PIF1, ATP-dependent DNA helicase PIF1, Homo sapiens

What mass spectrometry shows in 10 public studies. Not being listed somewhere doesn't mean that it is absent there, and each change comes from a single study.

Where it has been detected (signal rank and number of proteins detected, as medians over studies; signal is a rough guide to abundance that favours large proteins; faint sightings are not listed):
- stem cell-derived cerebral organoids: #3100 of 5600 (1 study)
- germinal vesicle oocytes: #3600 of 6000 (1 study)
- induced pluripotent stem cells: #5100 of 8000 (3 studies, 4500 to 6100)
- embryoid bodies: #6100 of 9500 (1 study)

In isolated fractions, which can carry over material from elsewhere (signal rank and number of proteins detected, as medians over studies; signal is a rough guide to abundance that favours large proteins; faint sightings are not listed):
- MCF-12F cells, mitochondria: #610 of 2100 (1 study)

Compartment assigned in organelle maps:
- nucleus: NCI-H2009 cells, NCI-H727 cells

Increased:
- 4 days vs 0 min of differentiation, in human pluripotent stem cells differentiating into cerebral organoids: 1.3-fold (n=4)
- 8 days vs 0 min of differentiation, in human pluripotent stem cells differentiating into cerebral organoids: 1.5-fold (n=4)

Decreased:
- embryoid bodies vs iPSCs, in embryoid bodies differentiated from human hi12 iPSCs vs human hi12 induced pluripotent stem cells: 2.6-fold (n=3)
- doxycycline-induced SPG7 E409Q vs uninduced (DMSO), in human HEK cells with inducible His-tagged SPG7: 1.9-fold (n=5)
- day 3 of neuronal differentiation vs undifferentiated iPSCs, in human KOLF2.1J iPSCs differentiated into neurons in culture: 6.3-fold (n=5)
- day 10 of neuronal differentiation vs undifferentiated iPSCs, in human KOLF2.1J iPSCs differentiated into neurons in culture: quantified only in day 0 (n=5)
- day 14 of neuronal differentiation vs undifferentiated iPSCs, in human KOLF2.1J iPSCs differentiated into neurons in culture: quantified only in day 0 (n=5)
- day 21 of neuronal differentiation vs undifferentiated iPSCs, in human KOLF2.1J iPSCs differentiated into neurons in culture: quantified only in day 0 (n=5)
- day 28 of neuronal differentiation vs undifferentiated iPSCs, in human KOLF2.1J iPSCs differentiated into neurons in culture: quantified only in day 0 (n=5)
- 2% DMSO vs N2B27 medium without DMSO, in human naive pluripotent stem cells differentiated in 2D culture toward trophectoderm: 3.2-fold

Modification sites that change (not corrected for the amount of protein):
- S151 phosphorylation (Q9H611): DYRK1A(WT)-SFB overexpression vs parental, in human RPE-1 retinal pigment epithelial cells: 3.2-fold lower (n=4)
- S151 phosphorylation (Q9H611): kinase-dead DYRK1A(K188R)-SFB vs wild-type DYRK1A-SFB overexpression, in human RPE-1 retinal pigment epithelial cells: 3.2-fold higher (n=4)